# PRR11 Proline-rich protein 11 in Homo sapiens

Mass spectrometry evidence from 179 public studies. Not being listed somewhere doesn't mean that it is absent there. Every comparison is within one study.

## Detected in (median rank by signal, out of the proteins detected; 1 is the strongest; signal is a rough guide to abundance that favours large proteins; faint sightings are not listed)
MelJuSo cells	#870 of 6700 (1 study)
MAST109 cells	#2200 of 8700 (1 study)
CD4+ T cells	#2400 of 7700 (1 study)
Mast97 cells	#2600 of 8700 (1 study)
SNU-387 cells	#2700 of 6300 (2 studies, 1200 to 4200)
KCNR cells	#3200 of 8700 (1 study)
U2OS cells	#3100 of 6600 (11 studies, middle half 2400 to 4300)
MIA PaCa-2 cells	#3500 of 8600 (1 study)
EGI-1 cells	#2900 of 5800 (1 study)
embryoid bodies	#4000 of 9500 (1 study)
BT-20 cells	#3800 of 8100 (1 study)
LPS141 cells	#3900 of 8200 (1 study)
K562 cells	#4000 of 8300 (2 studies, 3200 to 4700)
T24 cells	#3300 of 5700 (1 study)
SUM159PT cells	#3700 of 7200 (1 study)
HMC3 cells	#4000 of 8100 (2 studies, 3200 to 4700)
Flp-In T-REx 293 cells	#4100 of 8300 (1 study)
MEG-01 cells	#3900 of 7400 (1 study)
LX-2 cells	#3800 of 7300 (2 studies, 3000 to 4700)
1321N1 cells	#4700 of 11000 (1 study)
PC-3 cells	#3800 of 7000 (4 studies, 2500 to 4800)
MCF7 cells	#4000 of 7800 (8 studies, middle half 3600 to 5100)
germinal vesicle oocytes	#3600 of 6000 (1 study)
A1847 cells	#3100 of 4400 (1 study)
HL-60 cells	#3500 of 5900 (1 study)
SaOS-2 cells	#3900 of 7000 (1 study)
HUVEC-CS cells	#3600 of 5900 (1 study)
BLM cells	#4100 of 7700 (1 study)
foreskin fibroblasts	#4500 of 8800 (1 study)
THP-1 cells	#3800 of 6500 (2 studies, 3400 to 4200)
U937 cells	#4100 of 7300 (1 study)
SU.86.86 cells	#4300 of 7900 (1 study)
RCC4 cells	#3900 of 6300 (1 study)
HEK293T cells	#4400 of 8000 (2 studies, 3700 to 5100)
SNU-423 cells	#4000 of 6600 (1 study)
MDA-MB-231 cells	#4300 of 7700 (7 studies, 3200 to 5700)
iPSC-derived astrocytes (Homo sapiens with JC polyomavirus)	#4300 of 7600 (1 study)
MD55A3 cells	#4400 of 7700 (1 study)
OV231 cells	#4300 of 7200 (1 study)
osteosarcoma cells	#4300 of 7100 (1 study)
OCI-Ly1 cells	#4600 of 7900 (1 study)
HCT116 cells	#4600 of 8100 (6 studies, 4000 to 5500)
lymphoma cell lines	#4900 of 9100 (1 study)
HAP1 cells	#4400 of 7100 (8 studies, middle half 4100 to 4600)
D283 Med cells	#5100 of 9600 (1 study)
giant cell tumor of bone cells	#4400 of 7000 (1 study)
Huh7 cells	#5000 of 9000 (4 studies, 4400 to 5500)
luminal progenitor cells	#4000 of 5800 (1 study)
2-cell embryo	#4100 of 6100 (1 study)
PANC-1 cells	#4700 of 7800 (1 study)
CD8+ CAR-T cells	#4200 of 6400 (1 study)
LM2 cells	#4600 of 7400 (1 study)
RC-K8 cells	#4900 of 7800 (1 study)
A673 cells	#4400 of 6300 (1 study)
Hep3B2.1-7 cells	#4500 of 6600 (1 study)
fibroblasts	#4800 of 7300 (3 studies, 4100 to 4900)
Ramos cells	#4600 of 6800 (1 study)
fibroblasts (Homo sapiens with Human betaherpesvirus 5)	#4600 of 6900 (1 study)
A431 cells	#5000 of 7900 (1 study)
induced pluripotent stem cells	#5000 of 8100 (5 studies, 3700 to 5400)
fibroblasts (Homo sapiens with Murine respirovirus)	#4800 of 7300 (1 study)
OVCAR-3 cells	#5300 of 8700 (2 studies, 3700 to 6800)
NCI-H2030 cells	#5000 of 7900 (1 study)
SW1990 cells	#4800 of 7000 (1 study)
HT-1080 cells	#5300 of 8500 (2 studies)
LP-1 cells	#5200 of 8100 (1 study)
BE(2)-C cells	#5000 of 7400 (1 study)
H441 cells	#5300 of 7700 (2 studies)
T-REx-293 cells	#5700 of 8900 (1 study)
A549 cells	#5400 of 8000 (4 studies, 4700 to 5500)
HEK293 cells	#5700 of 8800 (6 studies, 4000 to 7200)
HepG2 cells	#5500 of 8200 (1 study)
SH-SY5Y cells	#5900 of 9400 (5 studies, 3500 to 6500)
SK-MEL-147 cells	#5500 of 8000 (1 study)
SK-MEL-28 cells	#6500 of 11000 (1 study)
JJN-3 cells	#5800 of 8400 (1 study)
embryonic stem cells	#6100 of 9000 (3 studies, 3800 to 6100)

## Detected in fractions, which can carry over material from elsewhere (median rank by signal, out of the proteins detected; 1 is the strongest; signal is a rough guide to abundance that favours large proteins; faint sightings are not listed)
SUM159PT cells, lipid droplets	#97 of 620 (1 study)
PC-3 cells, membranes	#810 of 4600 (1 study)

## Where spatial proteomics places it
mitochondrion (UniProt gives cytoplasm and nucleus)	NCI-H727 cells, HEK293 cells
endoplasmic reticulum (UniProt gives cytoplasm and nucleus)	U2OS cells, THP-1 cells
endoplasmic reticulum, including peroxisome (UniProt gives cytoplasm and nucleus)	NCI-H322 cells

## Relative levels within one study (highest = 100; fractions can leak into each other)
HCC1954 cells 100, MCF7 cells 86, LCC2 cells 77, HCC1937 cells 67, down to SK-BR-3 cells 39
SUM149PT cells 100, HCC1143 cells 88, MDA-MB-157 cells 84, MCF7 cells 82, down to HCC1419 cells 37
U2OS cells 100, RPE1 cells 52, HCT116 cells 37, HEK293T cells 28
SNU-387 cells 100, HLE cells 86, Hep3B cells 81, HLF cells 67, down to HuH-1 cells 6
LPS141 cells 100, BLM cells 80, MCF7 cells 56, A431 cells 51, down to Jurkat cells 19
fractions of HEK293T cells: SEC61b-positive ER membrane vesicles 100, microsomes 37, whole 16

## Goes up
dBET6-resistant vs parental, in human A1847 ovarian cancer cells: 2.1x (n=4)
thalidomide-degrader-resistant vs parental, in human A1847 ovarian cancer cells: 1.8x (n=4)
STBD1 siRNA knockdown vs control siRNA, in human clear cell renal cell carcinoma (ccRCC) cell line cells: 1.5x (n=3)
embryoid bodies vs iPSCs, in embryoid bodies differentiated from human hi12 iPSCs vs human hi12 induced pluripotent stem cells: 1.5x (n=3)
BRG1 knockout after 8 months vs early time point, in human HCT116 colorectal cancer cells: 1.6x (n=2)
ATP5F1B knockout vs wild type, in human HEK293 cells: 1.6x (n=3)
chronic heat stress 39 °C for 1 day vs 37 °C, wild type, in human HEK293T cells: 3x (n=3)
chronic heat stress 39 °C for 4 days vs 37 °C, wild type, in human HEK293T cells: 1.9x (n=3)
elesclomol with CuCl2 vs vehicle (DMSO), in human HT-1080 fibrosarcoma cells: 1.3x (n=3)
NCGC-6782 (1 µM, 24 h) vs DMSO, in human HT-1080 cells: 2.1x (n=4)
6 h (S phase) vs 0 h after release from palbociclib arrest, in human hTERT-RPE-1 cells synchronised with palbociclib: 1.8x (n=2)
10 h (G2) vs 0 h after release from palbociclib arrest, in human hTERT-RPE-1 cells synchronised with palbociclib: 2.9x (n=2)
15 h (M/early G1) vs 0 h after release from palbociclib arrest, in human hTERT-RPE-1 cells synchronised with palbociclib: 3.6x (n=2)
day 1 vs day 0 of neuronal differentiation, in H9 human embryonic stem cells differentiating into induced neurons by NGN2 induction: 1.3x (n=2)
passage 0 vs day 17 of differentiation, in human induced pluripotent stem cells differentiated into keratinocytes in culture: 2.8x (n=5)
day 10 of neuronal differentiation vs undifferentiated iPSCs, in human KOLF2.1J iPSCs differentiated into neurons in culture: 1.8x (n=5)
day 21 of neuronal differentiation vs undifferentiated iPSCs, in human KOLF2.1J iPSCs differentiated into neurons in culture: 1.7x (n=5)
large cell neuroendocrine carcinoma vs adenocarcinoma, in early-stage non-small cell lung cancer tumours: 2.1x (n=10)
actinomycin D (18 h) vs untreated, in human MDA-MB-231 breast cancer cells: 2.9x (n=5)
CX-5461 (18 h) vs untreated, in human MDA-MB-231 breast cancer cells: 2x (n=5)
talazoparib (50 nM, 48 h) vs DMSO, in human MEL202 uveal melanoma cells with SF3B1 R625G mutation: 2.6x (n=3)
wheldone (1 µM, 24 h) vs DMSO, in human OVCAR3 ovarian cancer cells: 2.2x (n=3)
PC3 prostate cancer cells vs benign RWPE-1 cells, both in MEM, in human PC3 prostate cancer cells vs human RWPE-1 benign prostate epithelial cells: quantified only in PC3 (n=3)
retinoic acid in 10% FBS for 6 days vs undifferentiated, in human SH-SY5Y neuroblastoma cells: 2x (n=3)
retinoic acid in 3% FBS for 6 days vs undifferentiated, in human SH-SY5Y neuroblastoma cells: 2.2x (n=3)
VZV infection (22 h) vs uninfected, in human SK-N-BE2 neuroblastoma cells: 1.6x (n=4)
VZV infection (30 h) vs uninfected, in human SK-N-BE2 neuroblastoma cells: 2.2x (n=4)
chemotherapy vs DMSO, in human SW620 colorectal adenocarcinoma cells expressing HLA-A*03:01: 2.1x (n=3)
DON plus prostratin vs untreated, in human U1 promonocytic cells latently infected with HIV-1: 1.4x (n=3)
temozolomide for 6 days vs untreated, in human U251 glioblastoma cells under continuous temozolomide treatment: 1.6x (n=5)
temozolomide for 21 days vs untreated, in human U251 glioblastoma cells under continuous temozolomide treatment: 1.8x (n=5)

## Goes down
6 Gy irradiation (48 h) vs untreated, in PBRM1 knockout cells, in human 1BR3-hTERT immortalized fibroblasts: 2.7x (n=2)
vemurafenib (24 h) vs untreated, in human A375 melanoma cells: quantified only in untreated (n=3)
riboflavin-deficient vs 1 µM riboflavin medium, 144 h, in human A375 melanoma cells: quantified only in riboflavin 144 h (n=5)
gefitinib (24 h) vs untreated, both with control siRNA, in human A431 epidermoid carcinoma cells: 1.4x (n=3)
gefitinib (48 h) vs untreated, both with control siRNA, in human A431 epidermoid carcinoma cells: 2.1x (n=3)
shRPL3 with RPL3L expression vs parental RPL3-expressing cells, both with doxycycline for 8 days, in human AC16 cardiomyocyte cell line cells: 4.2x (n=3)
20 µM E2 vs untreated, in human BT474 breast cancer cells: 3.5x (n=4)
Torin vs DMSO, in cultured human cells (FamC set): 1.6x (n=4)
Torin vs DMSO, in cultured human cells (FamB set): 1.5x (n=4)
GC7 vs untreated, in human DU145 prostate cancer cells: 2.2x (n=3)
embryoid body differentiation vs undifferentiated stem cells, in embryoid bodies differentiated from human H9 embryonic stem cells vs human H9 embryonic stem cells: 1.3x (n=3)
embryoid body differentiation vs undifferentiated stem cells, in embryoid bodies differentiated from human HS980 embryonic stem cells vs human HS980 embryonic stem cells: 1.3x (n=3)
orthochromatic stage vs polychromatophilic stage, in FACS-sorted erythroid cells from in vitro differentiation of human CD34+ hematopoietic stem and progenitor cells: quantified only in Poly (n=4)
5 µM FRB44 vs untreated, in patient-derived GNS166 glioma stem cells cultured as adherent neural stem cell cultures: 2.1x (n=4)
5 µM FRB56 vs untreated, in patient-derived GNS166 glioma stem cells cultured as adherent neural stem cell cultures: quantified only in Control (n=4)
gefitinib-resistant HCC827/GR vs parental HCC827, in human HCC827 lung adenocarcinoma cells: quantified only in HCC827 parental (n=3)
auxin-induced UPF1 depletion (18 h) vs DMSO, in human HCT116 cells with auxin-inducible degron-tagged UPF1: 1.7x (n=5)
auxin-induced UPF1 depletion (24 h) vs DMSO, in human HCT116 cells with auxin-inducible degron-tagged UPF1: 2x (n=4)
acetaminophen plus interleukin-6 vs interleukin-6 alone, in human HepG2 hepatoma cells: 1.6x (n=3)
diclofenac plus interleukin-6 vs interleukin-6 alone, in human HepG2 hepatoma cells: 2.1x (n=3)
acetaminophen vs DMSO vehicle, in human HepG2 hepatoma cells: 1.9x (n=3)
diclofenac vs DMSO vehicle, in human HepG2 hepatoma cells: 2x (n=3)
Torin2 (24 h) vs DMSO, in human HMC3 microglial cells: 1.5x (n=3)
CD44 siRNA knockdown vs control, in human Hs578T breast cancer cells: 1.4x (n=3)
PHD2 and GSTP1 double knockout vs control, in human HT29 colorectal cancer cells: 3x (n=3)
replicative senescent vs proliferative, in NP-40-insoluble fraction of human IMR90 lung fibroblasts: 2x (n=4)
replicative senescent vs proliferative, both ATP-supplemented, in NP-40-insoluble fraction of human IMR90 lung fibroblasts: 3.2x (n=4)
replicative senescent vs proliferative, in total lysate of human IMR90 lung fibroblasts: 2.3x (n=4)
Inflachromene (5 days) vs untreated, in proliferative early-passage human IMR90 lung fibroblasts: quantified only in untreated (n=3)
serum starvation (0.01% FBS, 1 day) vs complete medium, in proliferative early-passage human IMR90 lung fibroblasts: quantified only in untreated (n=3)
hydrogen peroxide (2 h, lysed 24 h later) vs untreated, in proliferative early-passage human IMR90 lung fibroblasts: 2.7x (n=3)
replicative senescence vs proliferative cells, in human IMR90 lung fibroblasts: 2.3x (n=4)
replicative senescence vs proliferative, in human IMR90 lung fibroblasts: 1.5x (n=4)
induced hepatocytes vs iPSCs, both control, in induced hepatocytes differentiated from human iPSCs in culture vs human induced pluripotent stem cells: quantified only in iPSC control (n=5)
Ngn2-induced neurons (18 days) vs hiPSCs, in human hiPSC-derived Ngn2-induced neurons vs human hiPSCs: 8.8x (n=2)
day 4 vs day 0 of neuronal differentiation, in H9 human embryonic stem cells differentiating into induced neurons by NGN2 induction: 3.5x (n=2)
day 6 vs day 0 of neuronal differentiation, in H9 human embryonic stem cells differentiating into induced neurons by NGN2 induction: 3.4x (n=2)
day 8 vs day 0 of neuronal differentiation, in H9 human embryonic stem cells differentiating into induced neurons by NGN2 induction: 4.1x (n=2)
day 10 vs day 0 of neuronal differentiation, in H9 human embryonic stem cells differentiating into induced neurons by NGN2 induction: 3.9x (n=2)
day 12 vs day 0 of neuronal differentiation, in H9 human embryonic stem cells differentiating into induced neurons by NGN2 induction: 4.8x (n=2)
day 7 of neuronal induction vs undifferentiated iPSCs, in human iPSC-derived cells carrying doxycycline-inducible NGN2, cultured feeder-free: quantified only in iPSC (n=3)
day 14 of neuronal induction vs undifferentiated iPSCs, in human iPSC-derived cells carrying doxycycline-inducible NGN2, cultured feeder-free: quantified only in iPSC (n=3)
day 17 of differentiation vs day 0, in human induced pluripotent stem cells differentiated into keratinocytes in culture: 3.5x (n=5)
day 3 of neuronal differentiation vs undifferentiated iPSCs, in human KOLF2.1J iPSCs differentiated into neurons in culture: 2.1x (n=5)
day 5 vs day 0 of doxycycline-induced NGN3 differentiation, in human NGN3-inducible iPSC-derived neurons (NGN3m line) differentiated in culture: quantified only in Day 0 (n=3)
pitavastatin (24 h) vs DMSO, in LacZ-expressing cells, in chronically BRAF-inhibitor adapted human K029A melanoma cells: 1.3x (n=3)
STARD7 shRNA knockdown vs control shRNA, in human MCF7 breast cancer cells: 2.1x (n=3)
long-term estrogen-deprived (LTED) cells in their own estrogen-free medium vs parental cells in normal medium, in human MCF7 breast cancer cells: 1.9x (n=3)
long-term estrogen deprivation vs parental regular medium, in human MCF7 breast cancer cells: 1.7x (n=3)
CD44 siRNA knockdown vs control, in human MDA-MB-231 breast cancer cells: 1.6x (n=3)
palbociclib (7 days) vs DMSO, in serum-containing medium, in human MDA-MB-231 breast cancer cells: 2x (n=2)
palbociclib (7 days) vs DMSO, serum-free medium for the last 24 h, in human MDA-MB-231 breast cancer cells: 1.6x (n=3)
palbociclib (24 h) vs DMSO, in human MM.1S multiple myeloma cells: 1.5x (n=2)
YKL-06-102 (24 h) vs DMSO, in human MM.1S multiple myeloma cells: 1.5x (n=2)
ALKAL2 with lorlatinib vs ALKAL2 alone, 24 h, in human NB1 neuroblastoma cells: 2.4x (n=2)
IFN-γ (24 h) vs no IFN-γ, both with PTP4A1 siRNA, in human NCI-H1944 lung adenocarcinoma cells: 1.8x (n=3)
IFN-γ (48 h) vs no IFN-γ, both with PTP4A1 siRNA, in human NCI-H1944 lung adenocarcinoma cells: 1.7x (n=3)
compound T (48 h) vs DMSO, in human NCI-H660 cells: 1.7x (n=3)
doxycycline-induced CDS2 knockout vs DMSO vehicle, in human OMM2.5 uveal melanoma cells expressing Cas9 with a doxycycline-inducible CDS2 sgRNA: 3.1x (n=3)
RMC-7977 (24 h) vs DMSO, in human PANC-1 pancreatic cancer cells: 2.6x (n=3)
RMC-7977 (168 h) vs DMSO, in human PANC-1 pancreatic cancer cells: 2.6x (n=3)
compound T (48 h) vs DMSO, in human PC3 cells: 3.9x (n=3)
ZNF217 knockout vs wild type, in human RC-K8 lymphoma cell clones: 1.5x (n=4)
hypoxia vs normoxia, both at pH 6.4, in human SW1222 colorectal cancer cells: 2.2x (n=3)
acidic pH 6.4 vs pH 7.4, both in hypoxia, in human SW1222 colorectal cancer cells: 2.1x (n=3)
SW620 vs SW480 cells, in human SW620 colorectal adenocarcinoma cells vs human SW480 colorectal adenocarcinoma cells: 1.6x (n=3)

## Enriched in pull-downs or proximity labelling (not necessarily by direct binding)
RBM42-APEX2 pull-down vs parental control without APEX2, untreated, in streptavidin pull-downs of biotinylated nuclear proteins from human HCT116 cells: 10x (n=3)
RBM42-APEX2 pull-down vs parental control without APEX2, both etoposide-treated, in streptavidin pull-downs of biotinylated nuclear proteins from human HCT116 cells: 2.1x (n=3)
wild-type iRhom2-3xHA pull-down vs GFP control, in anti-HA immunoprecipitates from human HEK293 cells stably expressing GFP or HA-tagged mouse iRhom2: quantified only in wild-type iRhom2 (n=3)
GTPBP8-BirA* vs mitochondrial targeting sequence-BirA* control, in streptavidin pull-downs of biotinylated proteins from mitochondria of human HEK293 Flp-In T-REx cells expressing BirA* fusions: 6.3x (n=3)
GTPBP8 S124A-BirA* vs mitochondrial targeting sequence-BirA* control, in streptavidin pull-downs of biotinylated proteins from mitochondria of human HEK293 Flp-In T-REx cells expressing BirA* fusions: 19x (n=3)
CXXC1 pull-down vs IgG control, in anti-IgG, anti-CXXC1 and anti-SETD1 immunoprecipitations from human multiple myeloma cells: quantified only in CXXC1 IP (n=4)
APEX2-ULK1-K46I vs APEX2 alone, both tethered to mitochondria, in APEX2 proximity-labelling streptavidin pull-downs from human U2OS Flp-In T-REx cells expressing mitochondria-anchored FRB-FIS1: 3.7x (n=3)

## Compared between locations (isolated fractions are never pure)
late vs early endosomes, infected without amphotericin B, in Homo sapiens A549 cells: 1.5x lower (n=3)
foreskin fibroblasts vs HS980 embryonic stem cells, in Homo sapiens: 1.5x lower (n=3)
immortalized HCMEC/D3 cells vs primary HBMVEC, in Homo sapiens: 2.3x higher (n=3)

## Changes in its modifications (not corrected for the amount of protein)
S242 phosphorylation (Q96HE9): 30 min anti-IgM stimulation vs unstimulated, both with DMSO solvent, in human BL-2 Burkitt lymphoma cells: 1.7x higher (n=2)
S242 phosphorylation (Q96HE9): brigatinib (2.5 µM, 24 h) vs untreated, in human OVCAR-8 ovarian cancer cells: 3.2x lower (n=3)
S242 phosphorylation (Q96HE9): vvDD-IL2 vaccinia virus infection vs mock, in human PANC-1 pancreatic carcinoma cells: 2.2x lower (n=4)
S242 phosphorylation (Q96HE9): okadaic acid vs untreated, in human retinal pigment epithelial cells: 2.2x higher (n=3)
S242 phosphorylation (Q96HE9): DYRK1A(WT)-SFB overexpression vs parental, in human RPE-1 retinal pigment epithelial cells: 2.2x lower (n=4)
S242 phosphorylation (Q96HE9): kinase-dead DYRK1A(K188R)-SFB vs wild-type DYRK1A-SFB overexpression, in human RPE-1 retinal pigment epithelial cells: 2x higher (n=4)
S307 phosphorylation (Q96HE9): hypoxia and glucose deprivation vs normoxia and glucose-replete, in human 5637 bladder cancer cells: quantified only in 5637 normoxia (n=3)
S307 phosphorylation (Q96HE9): CT45 siRNA vs control siRNA, untreated, in human 59M ovarian cancer cells: 2.1x higher (n=4)
S307 phosphorylation (Q96HE9): HBSS starvation (1 h) vs fed DMEM, in human A549 cells: 2.5x lower (n=6)
S307 phosphorylation (Q96HE9): 30 min anti-IgM stimulation vs unstimulated, both with DMSO solvent, in human BL-2 Burkitt lymphoma cells: 2.6x lower (n=2)
S307 phosphorylation (Q96HE9): MRTX1257 (24 h) vs DMSO, in human MIA PaCa-2 pancreatic cancer cells: 1.6x lower (n=4)
S307 phosphorylation (Q96HE9): vvDD-IL2 vaccinia virus infection vs mock, in human PANC-1 pancreatic carcinoma cells: 1.5x lower (n=4)
S307 phosphorylation (Q96HE9): 4 days vs 0 min of differentiation, in human pluripotent stem cells differentiating into cerebral organoids: 1.5x lower (n=4)
S307 phosphorylation (Q96HE9): 8 days vs 0 min of differentiation, in human pluripotent stem cells differentiating into cerebral organoids: 1.6x lower (n=4)
S307 phosphorylation (Q96HE9): 10 µM ALGERNON (72 h) vs untreated, in human U251 glioblastoma cells: 2.3x higher (n=4)
S344 phosphorylation (Q96HE9): HBSS starvation (1 h) vs fed DMEM, in human A549 cells: 2.7x lower (n=6)
S355 phosphorylation (Q96HE9): 10% serum (10 min) vs untreated, in human BT-474 cells: 2.5x lower (n=4)
S355 phosphorylation (Q96HE9): 10% serum (10 min) vs untreated, in human DLD-1 cells: 2.5x lower (n=4)
S355 phosphorylation (Q96HE9): 10% serum (10 min) vs untreated, in human HaCaT cells: 75x lower (n=4)
S355 phosphorylation (Q96HE9): USP7 inhibitor (2 h) vs untreated, in human retinal pigment epithelial cells: 1.3x lower (n=3)
S355 phosphorylation (Q96HE9): USP7 inhibitor (4 h) vs untreated, in human retinal pigment epithelial cells: 1.5x lower (n=2)
S355 phosphorylation (Q96HE9): DYRK1B-SFB overexpression (doxycycline, 36 h) vs DYRK1B control line, in human RPE1 epithelial cells: 13x lower (n=2)
S355 phosphorylation (Q96HE9): DYRK1A(WT)-SFB overexpression vs parental, in human RPE-1 retinal pigment epithelial cells: 2.4x lower (n=4)
S355 phosphorylation (Q96HE9): kinase-dead DYRK1A(K188R)-SFB vs wild-type DYRK1A-SFB overexpression, in human RPE-1 retinal pigment epithelial cells: 2.2x higher (n=4)
S40 phosphorylation (Q96HE9): cisplatin for 24 h vs untreated, V5 control cells, in human OVCAR5 ovarian cancer cells: 1.8x lower (n=4)
S40 phosphorylation (Q96HE9): DYRK1B-SFB overexpression (doxycycline, 36 h) vs DYRK1B control line, in human RPE1 epithelial cells: 1.9x lower (n=2)
S40 phosphorylation (Q96HE9): DYRK1A(WT)-SFB overexpression vs parental, in human RPE-1 retinal pigment epithelial cells: 2.3x lower (n=4)
S40 phosphorylation (Q96HE9): kinase-dead DYRK1A(K188R)-SFB vs wild-type DYRK1A-SFB overexpression, in human RPE-1 retinal pigment epithelial cells: 2.5x higher (n=4)
S40 phosphorylation (Q96HE9): MRTX1257 (72 h) vs DMSO, in human SW837 colorectal cancer cells: 1.5x lower (n=4)
S40 phosphorylation (Q96HE9): 10 µM ALGERNON (72 h) vs untreated, in human U251 glioblastoma cells: 2.2x higher (n=4)
T165 phosphorylation (Q96HE9): HBSS starvation (1 h) vs fed DMEM, in human A549 cells: 1.9x lower (n=6)
T165 phosphorylation (Q96HE9): 10% serum (10 min) vs untreated, in human BT-474 cells: 30x higher (n=4)
T287 phosphorylation (Q96HE9): HBSS starvation (1 h) vs fed DMEM, in human A549 cells: 3.4x lower (n=6)
T287 phosphorylation (Q96HE9): 30 min anti-IgM stimulation vs unstimulated, both with DMSO solvent, in human BL-2 Burkitt lymphoma cells: 3.2x lower (n=2)
T287 phosphorylation (Q96HE9): Salmonella infection (30 min) vs uninfected, in human HCT116 cells: 2.6x lower (n=3)
T287 phosphorylation (Q96HE9): Salmonella infection (2 h) vs uninfected, in human HCT116 cells: 3.3x lower (n=3)
T287 phosphorylation (Q96HE9): vvDD-IL2 vaccinia virus infection vs mock, in human PANC-1 pancreatic carcinoma cells: 1.8x lower (n=4)
T287 phosphorylation (Q96HE9): LB-100 (4 µM, 12 h) vs untreated, in human SW-480 colorectal adenocarcinoma cells: 1.7x higher (n=4)
T311 phosphorylation (Q96HE9): vvDD-IL2 vaccinia virus infection vs mock, in human PANC-1 pancreatic carcinoma cells: 1.8x lower (n=4)